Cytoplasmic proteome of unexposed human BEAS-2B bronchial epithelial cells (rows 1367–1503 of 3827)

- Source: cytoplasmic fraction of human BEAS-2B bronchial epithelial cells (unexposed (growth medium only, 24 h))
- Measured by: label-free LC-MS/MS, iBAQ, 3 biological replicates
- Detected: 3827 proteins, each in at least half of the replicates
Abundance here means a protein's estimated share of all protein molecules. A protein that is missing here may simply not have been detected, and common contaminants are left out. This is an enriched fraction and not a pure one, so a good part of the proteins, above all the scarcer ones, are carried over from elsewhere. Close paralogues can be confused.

{"rank": 1367, "symbol": "CSNK2A2", "protein_id": "P19784", "protein": "Casein kinase II subunit alpha'", "share (ppm)": 72, "found_in": "3/3", "usual_location": "nucleus and cytoplasm"}
{"rank": 1368, "symbol": "MAGT1", "protein_id": "Q9H0U3", "protein": "Dolichyl-diphosphooligosaccharide--protein glycosyltransferase subunit MAGT1", "share (ppm)": 72, "found_in": "3/3", "usual_location": "cell membrane and endoplasmic reticulum"}
{"rank": 1369, "symbol": "FAM98B", "protein_id": "Q52LJ0", "protein": "Protein FAM98B", "share (ppm)": 71, "found_in": "3/3", "usual_location": "nucleus and cytoplasm"}
{"rank": 1370, "symbol": "PRDX4", "protein_id": "Q13162", "protein": "Peroxiredoxin-4", "share (ppm)": 71, "found_in": "3/3", "usual_location": "cytoplasm and endoplasmic reticulum"}
{"rank": 1371, "symbol": "MRPL23", "protein_id": "Q16540", "protein": "Large ribosomal subunit protein uL23m", "share (ppm)": 71, "found_in": "3/3", "usual_location": "mitochondrion"}
{"rank": 1372, "symbol": "PFKL", "protein_id": "P17858", "protein": "ATP-dependent 6-phosphofructokinase, liver type", "share (ppm)": 71, "found_in": "3/3", "usual_location": "cytoplasm"}
{"rank": 1373, "symbol": "NCAPD2", "protein_id": "Q15021", "protein": "Condensin complex subunit 1", "share (ppm)": 71, "found_in": "3/3", "usual_location": "nucleus and cytoplasm"}
{"rank": 1374, "symbol": "CUL3", "protein_id": "Q13618", "protein": "Cullin-3", "share (ppm)": 71, "found_in": "3/3", "usual_location": "nucleus and Golgi"}
{"rank": 1375, "symbol": "TBCD", "protein_id": "Q9BTW9", "protein": "Tubulin-specific chaperone D", "share (ppm)": 70, "found_in": "3/3", "usual_location": "cell junction and tight junction"}
{"rank": 1376, "symbol": "ALDH2", "protein_id": "P05091", "protein": "Aldehyde dehydrogenase, mitochondrial", "share (ppm)": 70, "found_in": "3/3", "usual_location": "mitochondrion"}
{"rank": 1377, "symbol": "LANCL1", "protein_id": "O43813", "protein": "Glutathione S-transferase LANCL1", "share (ppm)": 70, "found_in": "3/3", "usual_location": "cytoplasm and cell membrane"}
{"rank": 1378, "symbol": "LRRC47", "protein_id": "Q8N1G4", "protein": "Leucine-rich repeat-containing protein 47", "share (ppm)": 70, "found_in": "3/3", "usual_location": ""}
{"rank": 1379, "symbol": "MRPL44", "protein_id": "Q9H9J2", "protein": "Large ribosomal subunit protein mL44", "share (ppm)": 70, "found_in": "3/3", "usual_location": "mitochondrion"}
{"rank": 1380, "symbol": "AKT1S1", "protein_id": "Q96B36", "protein": "Proline-rich AKT1 substrate 1", "share (ppm)": 70, "found_in": "3/3", "usual_location": "cytoplasm and cytosol"}
{"rank": 1381, "symbol": "SAMM50", "protein_id": "Q9Y512", "protein": "Sorting and assembly machinery component 50 homolog", "share (ppm)": 70, "found_in": "3/3", "usual_location": "mitochondrion and cytoplasm"}
{"rank": 1382, "symbol": "TRIP10", "protein_id": "Q15642", "protein": "Cdc42-interacting protein 4", "share (ppm)": 70, "found_in": "3/3", "usual_location": "cytoplasm and cytoskeleton"}
{"rank": 1383, "symbol": "COPS7B", "protein_id": "Q9H9Q2", "protein": "COP9 signalosome complex subunit 7b", "share (ppm)": 70, "found_in": "3/3", "usual_location": "cytoplasm and nucleus"}
{"rank": 1384, "symbol": "DYNLT1", "protein_id": "P63172", "protein": "Dynein light chain Tctex-type 1", "share (ppm)": 70, "found_in": "3/3", "usual_location": "Golgi and cytoplasm"}
{"rank": 1385, "symbol": "SRSF3", "protein_id": "P84103", "protein": "Serine/arginine-rich splicing factor 3", "share (ppm)": 70, "found_in": "3/3", "usual_location": "nucleus and cytoplasm"}
{"rank": 1386, "symbol": "GAA", "protein_id": "P10253", "protein": "Lysosomal alpha-glucosidase", "share (ppm)": 69, "found_in": "3/3", "usual_location": "lysosome"}
{"rank": 1387, "symbol": "RPS4Y1", "protein_id": "P22090", "protein": "Small ribosomal subunit protein eS4, Y isoform 1", "share (ppm)": 69, "found_in": "3/3", "usual_location": ""}
{"rank": 1388, "symbol": "NSUN2", "protein_id": "Q08J23", "protein": "RNA cytosine C(5)-methyltransferase NSUN2", "share (ppm)": 69, "found_in": "3/3", "usual_location": "nucleus and nucleolus"}
{"rank": 1389, "symbol": "POLDIP2", "protein_id": "Q9Y2S7", "protein": "Polymerase delta-interacting protein 2", "share (ppm)": 69, "found_in": "3/3", "usual_location": "mitochondrion and nucleus"}
{"rank": 1390, "symbol": "MLKL", "protein_id": "Q8NB16", "protein": "Mixed lineage kinase domain-like protein", "share (ppm)": 69, "found_in": "3/3", "usual_location": "cytoplasm and cell membrane"}
{"rank": 1391, "symbol": "RCC2", "protein_id": "Q9P258", "protein": "Protein RCC2", "share (ppm)": 69, "found_in": "3/3", "usual_location": "nucleus and nucleolus"}
{"rank": 1392, "symbol": "ELOVL1", "protein_id": "Q9BW60", "protein": "Very long chain fatty acid elongase 1", "share (ppm)": 69, "found_in": "3/3", "usual_location": "endoplasmic reticulum"}
{"rank": 1393, "symbol": "CPOX", "protein_id": "P36551", "protein": "Oxygen-dependent coproporphyrinogen-III oxidase, mitochondrial", "share (ppm)": 69, "found_in": "3/3", "usual_location": "mitochondrion"}
{"rank": 1394, "symbol": "ZRANB2", "protein_id": "O95218", "protein": "Zinc finger Ran-binding domain-containing protein 2", "share (ppm)": 69, "found_in": "3/3", "usual_location": "nucleus"}
{"rank": 1395, "symbol": "SPTBN1", "protein_id": "Q01082", "protein": "Spectrin beta chain, non-erythrocytic 1", "share (ppm)": 68, "found_in": "3/3", "usual_location": "cytoplasm and cytoskeleton"}
{"rank": 1396, "symbol": "ABCF2", "protein_id": "Q9UG63", "protein": "ATP-binding cassette sub-family F member 2", "share (ppm)": 68, "found_in": "3/3", "usual_location": ""}
{"rank": 1397, "symbol": "RPS6KA1", "protein_id": "Q15418", "protein": "Ribosomal protein S6 kinase alpha-1", "share (ppm)": 68, "found_in": "3/3", "usual_location": "nucleus and cytoplasm"}
{"rank": 1398, "symbol": "EPHA2", "protein_id": "P29317", "protein": "Ephrin type-A receptor 2", "share (ppm)": 68, "found_in": "3/3", "usual_location": "cell membrane and cell projection"}
{"rank": 1399, "symbol": "HEBP2", "protein_id": "Q9Y5Z4", "protein": "Heme-binding protein 2", "share (ppm)": 68, "found_in": "3/3", "usual_location": "cytoplasm and mitochondrion"}
{"rank": 1400, "symbol": "H1-5", "protein_id": "P16401", "protein": "Histone H1.5", "share (ppm)": 68, "found_in": "3/3", "usual_location": "nucleus and chromosome"}
{"rank": 1401, "symbol": "PAPSS1", "protein_id": "O43252", "protein": "Bifunctional 3'-phosphoadenosine 5'-phosphosulfate synthase 1", "share (ppm)": 68, "found_in": "3/3", "usual_location": ""}
{"rank": 1402, "symbol": "UCK2", "protein_id": "Q9BZX2", "protein": "Uridine-cytidine kinase 2", "share (ppm)": 68, "found_in": "3/3", "usual_location": ""}
{"rank": 1403, "symbol": "TBC1D20", "protein_id": "Q96BZ9", "protein": "TBC1 domain family member 20", "share (ppm)": 67, "found_in": "3/3", "usual_location": "membrane"}
{"rank": 1404, "symbol": "FHL1", "protein_id": "Q13642", "protein": "Four and a half LIM domains protein 1", "share (ppm)": 67, "found_in": "3/3", "usual_location": "cytoplasm and nucleus"}
{"rank": 1405, "symbol": "IARS2", "protein_id": "Q9NSE4", "protein": "Isoleucine--tRNA ligase, mitochondrial", "share (ppm)": 67, "found_in": "3/3", "usual_location": "mitochondrion"}
{"rank": 1406, "symbol": "GSDMD", "protein_id": "P57764", "protein": "Gasdermin-D", "share (ppm)": 67, "found_in": "3/3", "usual_location": "cytoplasm and cytosol"}
{"rank": 1407, "symbol": "MAD2L1", "protein_id": "Q13257", "protein": "Mitotic spindle assembly checkpoint protein MAD2A", "share (ppm)": 67, "found_in": "3/3", "usual_location": "nucleus and chromosome"}
{"rank": 1408, "symbol": "TIMM23/TIMM23B", "protein_id": "O14925", "protein": "Mitochondrial import inner membrane translocase subunit Tim23", "share (ppm)": 67, "found_in": "3/3", "usual_location": "mitochondrion"}
{"rank": 1409, "symbol": "AP3B1", "protein_id": "O00203", "protein": "AP-3 complex subunit beta-1", "share (ppm)": 66, "found_in": "3/3", "usual_location": "cytoplasmic vesicle and clathrin-coated vesicle membrane"}
{"rank": 1410, "symbol": "AHCYL1", "protein_id": "O43865", "protein": "S-adenosylhomocysteine hydrolase-like protein 1", "share (ppm)": 66, "found_in": "3/3", "usual_location": "endoplasmic reticulum and cytoplasm"}
{"rank": 1411, "symbol": "APOL2", "protein_id": "Q9BQE5", "protein": "Apolipoprotein L2", "share (ppm)": 66, "found_in": "3/3", "usual_location": "cytoplasm"}
{"rank": 1412, "symbol": "UBA6", "protein_id": "A0AVT1", "protein": "Ubiquitin-like modifier-activating enzyme 6", "share (ppm)": 66, "found_in": "3/3", "usual_location": ""}
{"rank": 1413, "symbol": "AKR1C2", "protein_id": "P52895", "protein": "Aldo-keto reductase family 1 member C2", "share (ppm)": 66, "found_in": "3/3", "usual_location": "cytoplasm and cytosol"}
{"rank": 1414, "symbol": "SLC16A1", "protein_id": "P53985", "protein": "Monocarboxylate transporter 1", "share (ppm)": 66, "found_in": "3/3", "usual_location": "cell membrane and basolateral cell membrane"}
{"rank": 1415, "symbol": "GRSF1", "protein_id": "Q12849", "protein": "G-rich sequence factor 1", "share (ppm)": 66, "found_in": "3/3", "usual_location": "mitochondrion and cytoplasm"}
{"rank": 1416, "symbol": "HIBADH", "protein_id": "P31937", "protein": "3-hydroxyisobutyrate dehydrogenase, mitochondrial", "share (ppm)": 66, "found_in": "3/3", "usual_location": "mitochondrion"}
{"rank": 1417, "symbol": "IDE", "protein_id": "P14735", "protein": "Insulin-degrading enzyme", "share (ppm)": 66, "found_in": "3/3", "usual_location": "cytoplasm and cytosol"}
{"rank": 1418, "symbol": "IPO4", "protein_id": "Q8TEX9", "protein": "Importin-4", "share (ppm)": 66, "found_in": "3/3", "usual_location": "cytoplasm and nucleus"}
{"rank": 1419, "symbol": "NT5DC1", "protein_id": "Q5TFE4", "protein": "5'-nucleotidase domain-containing protein 1", "share (ppm)": 66, "found_in": "3/3", "usual_location": ""}
{"rank": 1420, "symbol": "PEF1", "protein_id": "Q9UBV8", "protein": "Peflin", "share (ppm)": 65, "found_in": "3/3", "usual_location": "cytoplasm and endoplasmic reticulum"}
{"rank": 1421, "symbol": "TOM1", "protein_id": "O60784", "protein": "Target of Myb1 membrane trafficking protein", "share (ppm)": 65, "found_in": "3/3", "usual_location": "cytoplasm and endosome membrane"}
{"rank": 1422, "symbol": "RWDD1", "protein_id": "Q9H446", "protein": "RWD domain-containing protein 1", "share (ppm)": 65, "found_in": "3/3", "usual_location": ""}
{"rank": 1423, "symbol": "DUSP23", "protein_id": "Q9BVJ7", "protein": "Dual specificity protein phosphatase 23", "share (ppm)": 65, "found_in": "3/3", "usual_location": "cytoplasm and cytosol"}
{"rank": 1424, "symbol": "SLC26A2", "protein_id": "P50443", "protein": "Sulfate transporter", "share (ppm)": 65, "found_in": "3/3", "usual_location": "cell membrane and apical cell membrane"}
{"rank": 1425, "symbol": "MAVS", "protein_id": "Q7Z434", "protein": "Mitochondrial antiviral-signaling protein", "share (ppm)": 65, "found_in": "3/3", "usual_location": "mitochondrion and peroxisome"}
{"rank": 1426, "symbol": "RTRAF", "protein_id": "Q9Y224", "protein": "RNA transcription, translation and transport factor protein", "share (ppm)": 65, "found_in": "3/3", "usual_location": "nucleus and cytoplasm"}
{"rank": 1427, "symbol": "CDK5", "protein_id": "Q00535", "protein": "Cyclin-dependent kinase 5", "share (ppm)": 65, "found_in": "3/3", "usual_location": "cytoplasm and nucleus"}
{"rank": 1428, "symbol": "NUDT4B/NUDT4/NUDT10", "protein_id": "A0A024RBG1", "protein": "Diphosphoinositol polyphosphate phosphohydrolase NUDT4B", "share (ppm)": 65, "found_in": "2/3", "usual_location": "cytoplasm"}
{"rank": 1429, "symbol": "SEC31A", "protein_id": "O94979", "protein": "Protein transport protein Sec31A", "share (ppm)": 64, "found_in": "3/3", "usual_location": "cytoplasm and cytoplasmic vesicle"}
{"rank": 1430, "symbol": "DNPH1", "protein_id": "O43598", "protein": "5-hydroxymethyl-dUMP N-hydrolase", "share (ppm)": 64, "found_in": "3/3", "usual_location": "cytoplasm and nucleus"}
{"rank": 1431, "symbol": "CERS2", "protein_id": "Q96G23", "protein": "Ceramide synthase 2", "share (ppm)": 64, "found_in": "3/3", "usual_location": "endoplasmic reticulum"}
{"rank": 1432, "symbol": "TRAPPC4", "protein_id": "Q9Y296", "protein": "Trafficking protein particle complex subunit 4", "share (ppm)": 64, "found_in": "3/3", "usual_location": "postsynaptic cell membrane and Golgi"}
{"rank": 1433, "symbol": "DBN1", "protein_id": "Q16643", "protein": "Drebrin", "share (ppm)": 64, "found_in": "3/3", "usual_location": "cytoplasm and cell projection"}
{"rank": 1434, "symbol": "ARFIP1", "protein_id": "P53367", "protein": "Arfaptin-1", "share (ppm)": 64, "found_in": "3/3", "usual_location": "Golgi"}
{"rank": 1435, "symbol": "MRPL49", "protein_id": "Q13405", "protein": "Large ribosomal subunit protein mL49", "share (ppm)": 64, "found_in": "3/3", "usual_location": "mitochondrion"}
{"rank": 1436, "symbol": "SEC23A", "protein_id": "Q15436", "protein": "Protein transport protein Sec23A", "share (ppm)": 64, "found_in": "3/3", "usual_location": "cytoplasmic vesicle and copii-coated vesicle membrane"}
{"rank": 1437, "symbol": "PPP1R14B", "protein_id": "Q96C90", "protein": "Protein phosphatase 1 regulatory subunit 14B", "share (ppm)": 64, "found_in": "3/3", "usual_location": "cytoplasm"}
{"rank": 1438, "symbol": "SEC14L2", "protein_id": "O76054", "protein": "SEC14-like protein 2", "share (ppm)": 64, "found_in": "3/3", "usual_location": "cytoplasm and nucleus"}
{"rank": 1439, "symbol": "ALG5", "protein_id": "Q9Y673", "protein": "Dolichyl-phosphate beta-glucosyltransferase", "share (ppm)": 64, "found_in": "3/3", "usual_location": "endoplasmic reticulum"}
{"rank": 1440, "symbol": "SPAG9", "protein_id": "O60271", "protein": "C-Jun-amino-terminal kinase-interacting protein 4", "share (ppm)": 64, "found_in": "3/3", "usual_location": "cytoplasm and perinuclear region"}
{"rank": 1441, "symbol": "CBR3", "protein_id": "O75828", "protein": "Carbonyl reductase [NADPH] 3", "share (ppm)": 64, "found_in": "3/3", "usual_location": "cytoplasm"}
{"rank": 1442, "symbol": "JMJD6", "protein_id": "Q6NYC1", "protein": "Bifunctional arginine demethylase and lysyl-hydroxylase JMJD6", "share (ppm)": 63, "found_in": "3/3", "usual_location": "nucleus and nucleoplasm"}
{"rank": 1443, "symbol": "FAF1", "protein_id": "Q9UNN5", "protein": "FAS-associated factor 1", "share (ppm)": 63, "found_in": "3/3", "usual_location": "nucleus"}
{"rank": 1444, "symbol": "SLC35F2", "protein_id": "Q8IXU6", "protein": "Solute carrier family 35 member F2", "share (ppm)": 63, "found_in": "3/3", "usual_location": "membrane"}
{"rank": 1445, "symbol": "ERH", "protein_id": "P84090", "protein": "Enhancer of rudimentary homolog", "share (ppm)": 63, "found_in": "3/3", "usual_location": "nucleus"}
{"rank": 1446, "symbol": "CASP3", "protein_id": "P42574", "protein": "Caspase-3", "share (ppm)": 63, "found_in": "3/3", "usual_location": "cytoplasm"}
{"rank": 1447, "symbol": "COPS8", "protein_id": "Q99627", "protein": "COP9 signalosome complex subunit 8", "share (ppm)": 63, "found_in": "3/3", "usual_location": "cytoplasm and nucleus"}
{"rank": 1448, "symbol": "CZIB", "protein_id": "Q9NWV4", "protein": "CXXC motif containing zinc binding protein", "share (ppm)": 63, "found_in": "3/3", "usual_location": ""}
{"rank": 1449, "symbol": "LRPAP1", "protein_id": "P30533", "protein": "Alpha-2-macroglobulin receptor-associated protein", "share (ppm)": 63, "found_in": "3/3", "usual_location": "rough endoplasmic reticulum lumen and endoplasmic reticulum"}
{"rank": 1450, "symbol": "EMC1", "protein_id": "Q8N766", "protein": "ER membrane protein complex subunit 1", "share (ppm)": 63, "found_in": "3/3", "usual_location": "endoplasmic reticulum"}
{"rank": 1451, "symbol": "EXOSC2", "protein_id": "Q13868", "protein": "Exosome complex component RRP4", "share (ppm)": 63, "found_in": "3/3", "usual_location": "cytoplasm and nucleus"}
{"rank": 1452, "symbol": "CDS2", "protein_id": "O95674", "protein": "Phosphatidate cytidylyltransferase 2", "share (ppm)": 63, "found_in": "3/3", "usual_location": "endoplasmic reticulum"}
{"rank": 1453, "symbol": "BPNT1", "protein_id": "O95861", "protein": "3'(2'),5'-bisphosphate nucleotidase 1", "share (ppm)": 63, "found_in": "3/3", "usual_location": ""}
{"rank": 1454, "symbol": "TIMM44", "protein_id": "O43615", "protein": "Mitochondrial import inner membrane translocase subunit TIM44", "share (ppm)": 62, "found_in": "3/3", "usual_location": "mitochondrion"}
{"rank": 1455, "symbol": "OXA1L", "protein_id": "Q15070", "protein": "Mitochondrial inner membrane protein OXA1L", "share (ppm)": 62, "found_in": "3/3", "usual_location": "mitochondrion"}
{"rank": 1456, "symbol": "NRBP1", "protein_id": "Q9UHY1", "protein": "Nuclear receptor-binding protein", "share (ppm)": 62, "found_in": "3/3", "usual_location": "cytoplasm and cell cortex"}
{"rank": 1457, "symbol": "GOLGA7", "protein_id": "Q7Z5G4", "protein": "Golgin subfamily A member 7", "share (ppm)": 62, "found_in": "3/3", "usual_location": "Golgi"}
{"rank": 1458, "symbol": "SELENOF", "protein_id": "O60613", "protein": "Selenoprotein F", "share (ppm)": 62, "found_in": "3/3", "usual_location": "endoplasmic reticulum"}
{"rank": 1459, "symbol": "CUL2", "protein_id": "Q13617", "protein": "Cullin-2", "share (ppm)": 62, "found_in": "3/3", "usual_location": "nucleus"}
{"rank": 1460, "symbol": "CARM1", "protein_id": "Q86X55", "protein": "Histone-arginine methyltransferase CARM1", "share (ppm)": 62, "found_in": "3/3", "usual_location": "nucleus and cytoplasm"}
{"rank": 1461, "symbol": "TSPAN3", "protein_id": "O60637", "protein": "Tetraspanin-3", "share (ppm)": 62, "found_in": "3/3", "usual_location": "membrane"}
{"rank": 1462, "symbol": "PLPBP", "protein_id": "O94903", "protein": "Pyridoxal phosphate homeostasis protein", "share (ppm)": 62, "found_in": "3/3", "usual_location": ""}
{"rank": 1463, "symbol": "SNAP29", "protein_id": "O95721", "protein": "Synaptosomal-associated protein 29", "share (ppm)": 62, "found_in": "3/3", "usual_location": "cytoplasm and Golgi"}
{"rank": 1464, "symbol": "TES", "protein_id": "Q9UGI8", "protein": "Testin", "share (ppm)": 62, "found_in": "3/3", "usual_location": "cytoplasm and cell junction"}
{"rank": 1465, "symbol": "FRG1", "protein_id": "Q14331", "protein": "Protein FRG1", "share (ppm)": 62, "found_in": "3/3", "usual_location": "nucleus and cajal body"}
{"rank": 1466, "symbol": "PRCP", "protein_id": "P42785", "protein": "Lysosomal Pro-X carboxypeptidase", "share (ppm)": 62, "found_in": "3/3", "usual_location": "lysosome"}
{"rank": 1467, "symbol": "PAIP1", "protein_id": "Q9H074", "protein": "Polyadenylate-binding protein-interacting protein 1", "share (ppm)": 61, "found_in": "3/3", "usual_location": "cytoplasm"}
{"rank": 1468, "symbol": "PICALM", "protein_id": "Q13492", "protein": "Phosphatidylinositol-binding clathrin assembly protein", "share (ppm)": 61, "found_in": "3/3", "usual_location": "cell membrane and membrane"}
{"rank": 1469, "symbol": "MSH6", "protein_id": "P52701", "protein": "DNA mismatch repair protein Msh6", "share (ppm)": 61, "found_in": "3/3", "usual_location": "nucleus and chromosome"}
{"rank": 1470, "symbol": "DYNC1LI1", "protein_id": "Q9Y6G9", "protein": "Cytoplasmic dynein 1 light intermediate chain 1", "share (ppm)": 61, "found_in": "3/3", "usual_location": "cytoplasm and chromosome"}
{"rank": 1471, "symbol": "DERL1", "protein_id": "Q9BUN8", "protein": "Derlin-1", "share (ppm)": 61, "found_in": "3/3", "usual_location": "endoplasmic reticulum"}
{"rank": 1472, "symbol": "MOGS", "protein_id": "Q13724", "protein": "Mannosyl-oligosaccharide glucosidase", "share (ppm)": 61, "found_in": "3/3", "usual_location": "endoplasmic reticulum"}
{"rank": 1473, "symbol": "SF3A1", "protein_id": "Q15459", "protein": "Splicing factor 3A subunit 1", "share (ppm)": 61, "found_in": "3/3", "usual_location": "nucleus"}
{"rank": 1474, "symbol": "DDAH1", "protein_id": "O94760", "protein": "N(G),N(G)-dimethylarginine dimethylaminohydrolase 1", "share (ppm)": 61, "found_in": "3/3", "usual_location": ""}
{"rank": 1475, "symbol": "RPA3", "protein_id": "P35244", "protein": "Replication protein A 14 kDa subunit", "share (ppm)": 61, "found_in": "3/3", "usual_location": "nucleus"}
{"rank": 1476, "symbol": "ACADM", "protein_id": "P11310", "protein": "Medium-chain specific acyl-CoA dehydrogenase, mitochondrial", "share (ppm)": 61, "found_in": "3/3", "usual_location": "mitochondrion"}
{"rank": 1477, "symbol": "FAM120A", "protein_id": "Q9NZB2", "protein": "Constitutive coactivator of PPAR-gamma-like protein 1", "share (ppm)": 60, "found_in": "3/3", "usual_location": "cytoplasm and cell membrane"}
{"rank": 1478, "symbol": "CADM3", "protein_id": "Q8N126", "protein": "Cell adhesion molecule 3", "share (ppm)": 60, "found_in": "3/3", "usual_location": "cell membrane and cell junction"}
{"rank": 1479, "symbol": "VPS4B", "protein_id": "O75351", "protein": "Vacuolar protein sorting-associated protein 4B", "share (ppm)": 60, "found_in": "3/3", "usual_location": "late endosome membrane"}
{"rank": 1480, "symbol": "ATXN2L", "protein_id": "Q8WWM7", "protein": "Ataxin-2-like protein", "share (ppm)": 60, "found_in": "3/3", "usual_location": "membrane and cytoplasm"}
{"rank": 1481, "symbol": "YIF1A", "protein_id": "O95070", "protein": "Protein YIF1A", "share (ppm)": 60, "found_in": "3/3", "usual_location": "endoplasmic reticulum and Golgi"}
{"rank": 1482, "symbol": "ZC3H15", "protein_id": "Q8WU90", "protein": "Zinc finger CCCH domain-containing protein 15", "share (ppm)": 60, "found_in": "3/3", "usual_location": "cytoplasm and nucleus"}
{"rank": 1483, "symbol": "EIF4A2", "protein_id": "Q14240", "protein": "Eukaryotic initiation factor 4A-II", "share (ppm)": 60, "found_in": "3/3", "usual_location": ""}
{"rank": 1484, "symbol": "PLOD1", "protein_id": "Q02809", "protein": "Procollagen-lysine,2-oxoglutarate 5-dioxygenase 1", "share (ppm)": 59, "found_in": "3/3", "usual_location": "rough endoplasmic reticulum membrane"}
{"rank": 1485, "symbol": "ICAM1", "protein_id": "P05362", "protein": "Intercellular adhesion molecule 1", "share (ppm)": 59, "found_in": "3/3", "usual_location": "membrane"}
{"rank": 1486, "symbol": "G3BP2", "protein_id": "Q9UN86", "protein": "Ras GTPase-activating protein-binding protein 2", "share (ppm)": 59, "found_in": "3/3", "usual_location": "cytoplasm and stress granule"}
{"rank": 1487, "symbol": "ABCD3", "protein_id": "P28288", "protein": "ATP-binding cassette sub-family D member 3", "share (ppm)": 59, "found_in": "3/3", "usual_location": "peroxisome"}
{"rank": 1488, "symbol": "DYNLRB1", "protein_id": "Q9NP97", "protein": "Dynein light chain roadblock-type 1", "share (ppm)": 59, "found_in": "3/3", "usual_location": "cytoplasm and cytoskeleton"}
{"rank": 1489, "symbol": "NTMT1", "protein_id": "Q9BV86", "protein": "N-terminal Xaa-Pro-Lys N-methyltransferase 1", "share (ppm)": 59, "found_in": "3/3", "usual_location": "nucleus"}
{"rank": 1490, "symbol": "USP9X", "protein_id": "Q93008", "protein": "Ubiquitin carboxyl-terminal hydrolase 9X", "share (ppm)": 59, "found_in": "3/3", "usual_location": "cytoplasm and cytosol"}
{"rank": 1491, "symbol": "SLK", "protein_id": "Q9H2G2", "protein": "STE20-like serine/threonine-protein kinase", "share (ppm)": 59, "found_in": "3/3", "usual_location": "cytoplasm"}
{"rank": 1492, "symbol": "DNAJA3", "protein_id": "Q96EY1", "protein": "DnaJ homolog subfamily A member 3, mitochondrial", "share (ppm)": 59, "found_in": "3/3", "usual_location": "mitochondrion and cytoplasm"}
{"rank": 1493, "symbol": "NDUFA9", "protein_id": "Q16795", "protein": "NADH dehydrogenase [ubiquinone] 1 alpha subcomplex subunit 9, mitochondrial", "share (ppm)": 59, "found_in": "3/3", "usual_location": "mitochondrion"}
{"rank": 1494, "symbol": "U2AF1", "protein_id": "Q01081", "protein": "Splicing factor U2AF 35 kDa subunit", "share (ppm)": 59, "found_in": "3/3", "usual_location": "nucleus"}
{"rank": 1495, "symbol": "ATP2B1", "protein_id": "P20020", "protein": "Plasma membrane calcium-transporting ATPase 1", "share (ppm)": 59, "found_in": "3/3", "usual_location": "cell membrane and basolateral cell membrane"}
{"rank": 1496, "symbol": "KPNA6/KPNA5", "protein_id": "O60684", "protein": "Importin subunit alpha-7", "share (ppm)": 59, "found_in": "3/3", "usual_location": ""}
{"rank": 1497, "symbol": "SLC39A7", "protein_id": "Q92504", "protein": "Zinc transporter SLC39A7", "share (ppm)": 59, "found_in": "3/3", "usual_location": "endoplasmic reticulum and Golgi"}
{"rank": 1498, "symbol": "LAPTM4A", "protein_id": "Q15012", "protein": "Lysosomal-associated transmembrane protein 4A", "share (ppm)": 59, "found_in": "3/3", "usual_location": "endomembrane system"}
{"rank": 1499, "symbol": "ADISSP", "protein_id": "Q9GZN8", "protein": "Adipose-secreted signaling protein", "share (ppm)": 59, "found_in": "3/3", "usual_location": "secreted"}
{"rank": 1500, "symbol": "DERA", "protein_id": "Q9Y315", "protein": "Deoxyribose-phosphate aldolase", "share (ppm)": 59, "found_in": "3/3", "usual_location": "cytoplasm and cytoplasmic granule"}
{"rank": 1501, "symbol": "HIKESHI", "protein_id": "Q53FT3", "protein": "Protein Hikeshi", "share (ppm)": 58, "found_in": "2/3", "usual_location": "cytoplasm and cytosol"}
{"rank": 1502, "symbol": "FIS1", "protein_id": "Q9Y3D6", "protein": "Mitochondrial fission 1 protein", "share (ppm)": 58, "found_in": "3/3", "usual_location": "mitochondrion and peroxisome"}
{"rank": 1503, "symbol": "NDUFA10", "protein_id": "O95299", "protein": "NADH dehydrogenase [ubiquinone] 1 alpha subcomplex subunit 10, mitochondrial", "share (ppm)": 58, "found_in": "3/3", "usual_location": "mitochondrion"}